**Os02g0699600 protein (Os02g0699600), Oryza sativa**

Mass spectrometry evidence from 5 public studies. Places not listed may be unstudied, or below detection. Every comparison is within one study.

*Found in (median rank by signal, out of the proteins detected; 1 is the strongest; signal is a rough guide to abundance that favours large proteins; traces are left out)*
seedling	rank 140 of 4200 (1 study)
shoot	rank 160 of 4300 (1 study)
shoot (Oryza sativa with Rhizoctonia solani)	rank 160 of 4300 (1 study)
leaf	rank 900 of 5800 (2 studies, 290 to 1500)

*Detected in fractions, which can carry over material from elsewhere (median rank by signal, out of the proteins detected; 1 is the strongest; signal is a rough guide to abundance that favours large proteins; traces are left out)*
shoot, extracellular vesicles	rank 230 of 3900 (1 study)
shoot, extracellular vesicles (Oryza sativa with Rhizoctonia solani)	rank 260 of 3300 (1 study)
leaf sheath, plasma membrane	rank 310 of 1900 (1 study)
leaf, plasma membrane	rank 340 of 2000 (1 study)